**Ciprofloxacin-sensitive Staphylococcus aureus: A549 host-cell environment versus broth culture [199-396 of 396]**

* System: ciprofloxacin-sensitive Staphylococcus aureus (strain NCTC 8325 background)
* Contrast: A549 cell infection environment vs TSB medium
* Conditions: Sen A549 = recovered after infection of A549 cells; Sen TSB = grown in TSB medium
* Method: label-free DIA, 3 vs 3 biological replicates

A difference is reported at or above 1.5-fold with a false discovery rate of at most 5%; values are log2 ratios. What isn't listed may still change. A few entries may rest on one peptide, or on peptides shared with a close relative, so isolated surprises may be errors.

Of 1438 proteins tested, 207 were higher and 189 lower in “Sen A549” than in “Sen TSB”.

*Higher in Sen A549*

| gene | protein | log2 ratio | replicates agreeing | q |
| --- | --- | --- | --- | --- |
| atpB | ATP synthase subunit a | +1.1 | 3/3 | 0.001 |
| SAOUHSC_00637 | ABC transporter domain-containing protein | +1.1 | 3/3 | 0.001 |
| SAOUHSC_00794 | Glycolytic operon regulator | +1.1 | 3/3 | 0.0006 |
| hutG | Formimidoylglutamase | +1.1 | 3/3 | 0.002 |
| hpf | Ribosome hibernation promotion factor | +1.1 | 3/3 | 0.0002 |
| gpmI | 2,3-bisphosphoglycerate-independent phosphoglycerate mutase | +1.0 | 3/3 | 0.001 |
| SAOUHSC_00648 | NupC/NupG family nucleoside CNT transporter | +1.0 | 3/3 | 0.001 |
| carA | Carbamoyl phosphate synthase small chain | +1.0 | 3/3 | 0.003 |
| scdA | Iron-sulfur cluster repair protein ScdA | +1.0 | 3/3 | 0.005 |
| SAOUHSC_02618 | ABC-2 type transporter transmembrane domain-containing protein | +1.0 | 3/3 | 0.005 |
| SAOUHSC_00926 | Oligopeptide ABC transporter, ATP-binding protein, putative | +1.0 | 3/3 | 0.002 |
| SAOUHSC_01819 | Putative universal stress protein SAOUHSC_01819 | +1.0 | 3/3 | 0.004 |
| floA | Flotillin-like protein FloA | +1.0 | 3/3 | 0.0003 |
| SAOUHSC_02933 | Betaine-aldehyde dehydrogenase | +1.0 | 3/3 | 0.009 |
| SAOUHSC_00244 | Uncharacterized protein | +1.0 | 3/3 | 0.003 |
| pyrE | Orotate phosphoribosyltransferase | +1.0 | 3/3 | 0.003 |
| recG | ATP-dependent DNA helicase RecG | +1.0 | 3/3 | 0.02 |
| SAOUHSC_01814 | UspA domain-containing protein | +1.0 | 3/3 | 0.0003 |
| dltD | Protein DltD | +0.9 | 3/3 | 0.004 |
| SAOUHSC_02759 | DUF1307 domain-containing protein | +0.9 | 3/3 | 0.003 |
| SAOUHSC_01816 | Uncharacterized peptidase SAOUHSC_01816 | +0.9 | 3/3 | 0.002 |
| uppP | Undecaprenyl-diphosphatase | +0.9 | 3/3 | 0.03 |
| asp1 | Accessory Sec system protein Asp1 | +0.9 | 3/3 | 0.01 |
| SAOUHSC_02335 | YwpF protein | +0.9 | 3/3 | 0.003 |
| SAOUHSC_00333 | ABC transporter, ATP-binding protein, putative | +0.9 | 3/3 | 0.006 |
| SAOUHSC_02830 | D-lactate dehydrogenase | +0.9 | 3/3 | 0.03 |
| essB | Type VII secretion system protein EssB | +0.9 | 3/3 | 0.006 |
| SAOUHSC_02690 | ZinT domain-containing protein | +0.9 | 3/3 | 0.001 |
| SAOUHSC_02301 | SigmaB regulation protein RsbU, putative | +0.9 | 3/3 | 0.001 |
| SAOUHSC_02542 | Molybdopterin molybdenumtransferase | +0.9 | 3/3 | 0.003 |
| SAOUHSC_02355 | UPF0340 protein SAOUHSC_02355 | +0.9 | 3/3 | 0.01 |
| lacR | Lactose phosphotransferase system repressor | +0.9 | 3/3 | 0.02 |
| SAOUHSC_00957 | TerC family protein | +0.9 | 3/3 | 0.02 |
| SAOUHSC_02465 | Uncharacterized hydrolase SAOUHSC_02465 | +0.9 | 3/3 | 0.02 |
| SAOUHSC_00948 | AI-2E family transporter | +0.9 | 3/3 | 0.03 |
| SAOUHSC_01493 | Small ribosomal subunit protein bS1 | +0.9 | 3/3 | 0.0005 |
| ptsG | PTS system glucose-specific EIICBA component | +0.9 | 3/3 | 0.002 |
| SAOUHSC_01105 | succinate dehydrogenase | +0.9 | 3/3 | 0.009 |
| SAOUHSC_02631 | HTH tetR-type domain-containing protein | +0.8 | 3/3 | 0.02 |
| pyrC | Dihydroorotase | +0.8 | 3/3 | 0.003 |
| SAOUHSC_02256 | Abortive infection protein | +0.8 | 3/3 | 0.003 |
| clpL | ATP-dependent Clp protease ATP-binding subunit ClpL | +0.8 | 3/3 | 0.003 |
| rlmH | Ribosomal RNA large subunit methyltransferase H | +0.8 | 3/3 | 0.02 |
| mprF | Phosphatidylglycerol lysyltransferase | +0.8 | 3/3 | 0.03 |
| pgcA | Phosphoglucomutase | +0.8 | 3/3 | 0.002 |
| SAOUHSC_02980 | Isochorismatase-like domain-containing protein | +0.8 | 3/3 | 0.009 |
| mscL | Large-conductance mechanosensitive channel | +0.8 | 3/3 | 0.02 |
| SAOUHSC_00548 | Glycosyl transferase family 1 domain-containing protein | +0.8 | 3/3 | 0.05 |
| srrA | Transcriptional regulatory protein SrrA | +0.8 | 3/3 | 0.001 |
| nreB | Oxygen sensor histidine kinase NreB | +0.8 | 3/3 | 0.02 |
| SAOUHSC_01073 | DUF7147 domain-containing protein | +0.8 | 3/3 | 0.005 |
| menE | 2-succinylbenzoate--CoA ligase | +0.8 | 3/3 | 0.01 |
| SAOUHSC_02129 | Staphostatin A domain-containing protein | +0.8 | 3/3 | 0.009 |
| hisS | Histidine--tRNA ligase | +0.8 | 3/3 | 0.0008 |
| SAOUHSC_01998 | Hydroxyacid dehydrogenase | +0.8 | 3/3 | 0.02 |
| eno | Enolase | +0.7 | 3/3 | 0.001 |
| ftnA | Bacterial non-heme ferritin | +0.7 | 3/3 | 0.008 |
| SAOUHSC_00723 | Chorismate-utilising enzyme C-terminal domain-containing protein | +0.7 | 3/3 | 0.03 |
| glcB | PTS system glucoside-specific EIICBA component | +0.7 | 3/3 | 0.002 |
| SAOUHSC_01104 | succinate dehydrogenase | +0.7 | 3/3 | 0.008 |
| SAOUHSC_01650 | 5-formyltetrahydrofolate cyclo-ligase | +0.7 | 3/3 | 0.02 |
| rot | HTH-type transcriptional regulator rot | +0.7 | 3/3 | 0.0009 |
| queH | Epoxyqueuosine reductase QueH | +0.7 | 3/3 | 0.006 |
| SAOUHSC_00800 | DUF2127 domain-containing protein | +0.7 | 3/3 | 0.002 |
| SAOUHSC_00870 | Teichoic acid D-alanyltransferase | +0.7 | 3/3 | 0.04 |
| upp | Uracil phosphoribosyltransferase | +0.7 | 3/3 | 0.001 |
| miaB | tRNA-2-methylthio-N(6)-dimethylallyladenosine synthase | +0.7 | 3/3 | 0.002 |
| SAOUHSC_01268 | Thiamine-binding protein domain-containing protein | +0.7 | 3/3 | 0.04 |
| SAOUHSC_02133 | Nicotinate phosphoribosyltransferase | +0.7 | 3/3 | 0.002 |
| isaB | Immunodominant staphylococcal antigen B | +0.7 | 3/3 | 0.01 |
| SAOUHSC_01673 | PhoH-like protein | +0.7 | 3/3 | 0.003 |
| nrdI | Protein NrdI | +0.7 | 3/3 | 0.02 |
| mnhD1 | Na(+)/H(+) antiporter subunit D1 | +0.7 | 3/3 | 0.04 |
| SAOUHSC_02460 | NADP-dependent oxidoreductase domain-containing protein | +0.7 | 3/3 | 0.01 |
| SAOUHSC_01868 | Putative dipeptidase SAOUHSC_01868 | +0.7 | 3/3 | 0.001 |
| alaS | Alanine--tRNA ligase | +0.7 | 3/3 | 0.002 |
| SAOUHSC_00501 | NupC/NupG family nucleoside CNT transporter | +0.7 | 3/3 | 0.007 |
| gcvPB | Probable glycine dehydrogenase (decarboxylating) subunit 2 | +0.7 | 3/3 | 0.002 |
| mgrA | HTH-type transcriptional regulator MgrA | +0.7 | 3/3 | 0.01 |
| SAOUHSC_02908 | Probable ketoamine kinase SAOUHSC_02908 | +0.7 | 3/3 | 0.03 |
| nagB | Glucosamine-6-phosphate deaminase | +0.7 | 3/3 | 0.002 |
| pyk | Pyruvate kinase | +0.7 | 3/3 | 0.001 |
| gtaB | UTP--glucose-1-phosphate uridylyltransferase | +0.7 | 3/3 | 0.005 |
| sarV | HTH-type transcriptional regulator SarV | +0.7 | 3/3 | 0.03 |
| SAOUHSC_00830 | N-acetyltransferase domain-containing protein | +0.7 | 3/3 | 0.02 |
| SAOUHSC_01282 | Glutathione peroxidase | +0.7 | 3/3 | 0.003 |
| folD | Bifunctional protein FolD | +0.7 | 3/3 | 0.01 |
| ackA | Acetate kinase | +0.7 | 3/3 | 0.003 |
| prs | Ribose-phosphate pyrophosphokinase | +0.6 | 3/3 | 0.002 |
| SAOUHSC_00923 | ABC transmembrane type-1 domain-containing protein | +0.6 | 3/3 | 0.02 |
| aspS | Aspartate--tRNA ligase | +0.6 | 3/3 | 0.001 |
| prsA | Foldase protein PrsA | +0.6 | 3/3 | 0.001 |
| bioB | Biotin synthase | +0.6 | 3/3 | 0.007 |
| xpt | Xanthine phosphoribosyltransferase | +0.6 | 3/3 | 0.02 |
| SAOUHSC_00945 | Magnesium transporter MgtE | +0.6 | 3/3 | 0.02 |
| sspP | Staphopain A | +0.6 | 3/3 | 0.008 |
| SAOUHSC_00532 | Putative pyridoxal phosphate-dependent acyltransferase | +0.6 | 3/3 | 0.003 |
| SAOUHSC_02406 | YbbR-like domain-containing protein | +0.6 | 3/3 | 0.005 |
| SAOUHSC_00866 | D-isomer specific 2-hydroxyacid dehydrogenase, NAD binding domain protein | +0.6 | 3/3 | 0.002 |
| murI | Glutamate racemase | +0.6 | 3/3 | 0.009 |
| SAOUHSC_01258 | DUF3388 domain-containing protein | +0.6 | 3/3 | 0.03 |
| SAOUHSC_02619 | ABC transporter domain-containing protein | +0.6 | 3/3 | 0.003 |
| recO | DNA repair protein RecO | +0.6 | 3/3 | 0.04 |
| SAOUHSC_01665 | CBS domain protein | +0.6 | 3/3 | 0.02 |
| srrB | Sensor protein SrrB | +0.6 | 3/3 | 0.01 |
| sucC | Succinate--CoA ligase [ADP-forming] subunit beta | +0.6 | 3/3 | 0.002 |

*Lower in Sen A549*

| gene name | name | log2 ratio | replicates agreeing | q |
| --- | --- | --- | --- | --- |
| sbcD | Nuclease SbcCD subunit D | -0.9 | 3/3 | 0.002 |
| pdxS | Pyridoxal 5'-phosphate synthase subunit PdxS | -0.9 | 3/3 | 0.002 |
| SAOUHSC_02699 | Amino acid ABC transporter substrate-binding protein | -0.9 | 3/3 | 0.0004 |
| SAOUHSC_01021 | ABC transporter domain-containing protein | -0.9 | 3/3 | 0.004 |
| SAOUHSC_02374 | Peptidase M20 domain-containing protein 2 | -0.9 | 3/3 | 0.002 |
| SAOUHSC_02636 | Transcriptional regulator, MarR family | -0.9 | 3/3 | 0.03 |
| tuf | Elongation factor Tu | -0.9 | 3/3 | 0.002 |
| sdrD | Serine-aspartate repeat-containing protein D | -0.9 | 3/3 | 0.002 |
| SAOUHSC_02697 | Amino acid ABC transporter, ATP-binding protein, putative | -0.9 | 3/3 | 0.001 |
| SAOUHSC_02218 | Conserved hypothetical phage protein | -0.9 | 3/3 | 0.05 |
| SAOUHSC_00862 | DUF1027 domain-containing protein | -0.9 | 3/3 | 0.002 |
| azoR | FMN-dependent NADH:quinone oxidoreductase | -0.9 | 3/3 | 0.01 |
| SAOUHSC_02713 | Aminotransferase class I/classII large domain-containing protein | -0.9 | 3/3 | 0.02 |
| isdC | Iron-regulated surface determinant protein C | -0.9 | 3/3 | 0.02 |
| nfo | Probable endonuclease 4 | -0.9 | 3/3 | 0.002 |
| pckA | Phosphoenolpyruvate carboxykinase (ATP) | -0.8 | 3/3 | 0.003 |
| SAOUHSC_00708 | Fructose specific permease, putative | -0.8 | 3/3 | 0.02 |
| SAOUHSC_02555 | Acyl-CoA dehydrogenase C-terminal domain-containing protein | -0.8 | 3/3 | 0.001 |
| murA | UDP-N-acetylglucosamine 1-carboxyvinyltransferase | -0.8 | 3/3 | 0.003 |
| rpsT | Small ribosomal subunit protein bS20 | -0.8 | 3/3 | 0.002 |
| SAOUHSC_02654 | Ferredoxin--NADP reductase | -0.8 | 3/3 | 0.004 |
| SAOUHSC_02600 | Activator of Hsp90 ATPase homologue 1/2-like C-terminal domain-containing protein | -0.8 | 3/3 | 0.02 |
| SAOUHSC_01979 | HTH cro/C1-type domain-containing protein | -0.8 | 3/3 | 0.006 |
| SAOUHSC_02630 | p-hydroxybenzoic acid efflux pump subunit AaeA-like beta-barrel domain-containing protein | -0.8 | 3/3 | 0.001 |
| rpsS | Small ribosomal subunit protein uS19 | -0.8 | 3/3 | 0.002 |
| SAOUHSC_02828 | VOC domain-containing protein | -0.8 | 3/3 | 0.01 |
| SAOUHSC_00849 | Probable cysteine desulfurase | -0.8 | 3/3 | 0.001 |
| cysS | Cysteine--tRNA ligase | -0.8 | 3/3 | 0.0007 |
| SAOUHSC_00618 | Uncharacterized protein | -0.8 | 3/3 | 0.02 |
| sdrC | Serine-aspartate repeat-containing protein C | -0.8 | 3/3 | 0.002 |
| SAOUHSC_00654 | Probable heme-iron transport system permease protein IsdF | -0.8 | 3/3 | 0.008 |
| SAOUHSC_00439 | Trehalose operon repressor | -0.8 | 3/3 | 0.02 |
| SAOUHSC_01874 | Rhodanese domain-containing protein | -0.8 | 3/3 | 0.02 |
| SAOUHSC_01978 | UPF0754 membrane protein SAOUHSC_01978 | -0.8 | 3/3 | 0.01 |
| trmD | tRNA (guanine-N(1)-)-methyltransferase | -0.8 | 3/3 | 0.02 |
| SAOUHSC_02200 | Conserved hypothetical phage protein | -0.8 | 3/3 | 0.003 |
| SAOUHSC_01163 | Pseudouridine synthase | -0.8 | 3/3 | 0.004 |
| SAOUHSC_02629 | Quinolone resistance protein NorB | -0.8 | 3/3 | 0.01 |
| SAOUHSC_02698 | Amino acid ABC transproter, permease protein, putative | -0.7 | 3/3 | 0.002 |
| SAOUHSC_01438 | Scaffold protein Nfu/NifU N-terminal domain-containing protein | -0.7 | 3/3 | 0.03 |
| rpmA | Large ribosomal subunit protein bL27 | -0.7 | 3/3 | 0.0006 |
| SAOUHSC_02467 | Alpha-acetolactate decarboxylase | -0.7 | 3/3 | 0.002 |
| SAOUHSC_02737 | Epimerase/dehydratase, putative | -0.7 | 3/3 | 0.003 |
| rpmC | Large ribosomal subunit protein uL29 | -0.7 | 3/3 | 0.003 |
| SAOUHSC_01499 | Uncharacterized protein | -0.7 | 3/3 | 0.008 |
| SAOUHSC_00490 | 7,8-dihydroneopterin aldolase | -0.7 | 3/3 | 0.006 |
| SAOUHSC_01858 | tRNA-binding domain-containing protein | -0.7 | 3/3 | 0.002 |
| SAOUHSC_00991 | Acyltransferase 3 domain-containing protein | -0.7 | 3/3 | 0.01 |
| metK | S-adenosylmethionine synthase | -0.7 | 3/3 | 0.003 |
| hchA | Protein/nucleic acid deglycase HchA | -0.7 | 3/3 | 0.004 |
| clpC | ATP-dependent Clp protease ATP-binding subunit ClpC | -0.7 | 3/3 | 0.02 |
| secY | Protein translocase subunit SecY | -0.7 | 3/3 | 0.005 |
| moaC | Cyclic pyranopterin monophosphate synthase | -0.7 | 3/3 | 0.02 |
| SAOUHSC_01828 | GAF domain protein | -0.7 | 3/3 | 0.004 |
| prmA | Ribosomal protein L11 methyltransferase | -0.7 | 3/3 | 0.009 |
| SAOUHSC_02849 | Pyruvate oxidase, putative | -0.7 | 3/3 | 0.002 |
| SAOUHSC_00550 | Bacillithiol biosynthesis deacetylase BshB2 | -0.7 | 3/3 | 0.003 |
| SAOUHSC_00851 | Iron-sulfur cluster assembly SufBD family protein SAOUHSC_00851 | -0.7 | 3/3 | 0.0007 |
| rbfA | Ribosome-binding factor A | -0.7 | 3/3 | 0.003 |
| SAOUHSC_02258 | Nitroreductase domain-containing protein | -0.7 | 3/3 | 0.004 |
| SAOUHSC_00785 | Thioredoxin reductase | -0.7 | 3/3 | 0.001 |
| SAOUHSC_00833 | Nitroreductase domain-containing protein | -0.7 | 3/3 | 0.005 |
| recR | Recombination protein RecR | -0.7 | 3/3 | 0.02 |
| SAOUHSC_01728 | Luciferase-like domain-containing protein | -0.7 | 3/3 | 0.005 |
| trmFO | Methylenetetrahydrofolate--tRNA-(uracil-5-)-methyltransferase TrmFO | -0.7 | 3/3 | 0.02 |
| rpsL | Small ribosomal subunit protein uS12 | -0.7 | 3/3 | 0.004 |
| SAOUHSC_01901 | Transaldolase | -0.7 | 3/3 | 0.005 |
| tarD | Glycerol-3-phosphate cytidylyltransferase | -0.6 | 3/3 | 0.01 |
| ltaS | Lipoteichoic acid synthase | -0.6 | 3/3 | 0.006 |
| SAOUHSC_01812 | Uncharacterized protein | -0.6 | 3/3 | 0.02 |
| ctsR | Transcriptional regulator CtsR | -0.6 | 3/3 | 0.01 |
| SAOUHSC_01430 | PTS system glucose-specific EIIA component | -0.6 | 3/3 | 0.01 |
| rplX | Large ribosomal subunit protein uL24 | -0.6 | 3/3 | 0.007 |
| SAOUHSC_00646 | Penicillin-binding protein 4, putative | -0.6 | 3/3 | 0.02 |
| SAOUHSC_00556 | Putative proline/betaine transporter | -0.6 | 3/3 | 0.03 |
| SAOUHSC_02540 | Molybdopterin synthase catalytic subunit | -0.6 | 3/3 | 0.03 |
| SAOUHSC_00921 | 3-oxoacyl-[acyl-carrier-protein] synthase 2 | -0.6 | 3/3 | 0.008 |
| rpmD | Large ribosomal subunit protein uL30 | -0.6 | 3/3 | 0.004 |
| SAOUHSC_00309 | 3-beta hydroxysteroid dehydrogenase/isomerase domain-containing protein | -0.6 | 3/3 | 0.002 |
| SAOUHSC_00540 | Deoxynucleoside kinase domain-containing protein | -0.6 | 3/3 | 0.03 |
| groEL | Chaperonin GroEL | -0.6 | 3/3 | 0.02 |
| SAOUHSC_02468 | Acetolactate synthase, putative | -0.6 | 3/3 | 0.01 |
| SAOUHSC_02556 | Acyl-CoA dehydrogenase | -0.6 | 3/3 | 0.009 |
| pdxT | Pyridoxal 5'-phosphate synthase subunit PdxT | -0.6 | 3/3 | 0.004 |
| SAOUHSC_00977 | Uncharacterized protein | -0.6 | 3/3 | 0.006 |
| coaD | Phosphopantetheine adenylyltransferase | -0.6 | 3/3 | 0.04 |
| fda | Fructose-bisphosphate aldolase class 1 | -0.6 | 3/3 | 0.006 |
| SAOUHSC_01425 | N-acetyltransferase domain-containing protein | -0.6 | 3/3 | 0.01 |
| SAOUHSC_00891 | Putative peptidyl-prolyl cis-trans isomerase | -0.6 | 3/3 | 0.02 |
| dapH | 2,3,4,5-tetrahydropyridine-2,6-dicarboxylate N-acetyltransferase | -0.6 | 3/3 | 0.01 |
| SAOUHSC_00538 | Haloacid dehalogenase-like hydrolase, putative | -0.6 | 3/3 | 0.02 |
| SAOUHSC_01108 | Phosphoesterase | -0.6 | 3/3 | 0.03 |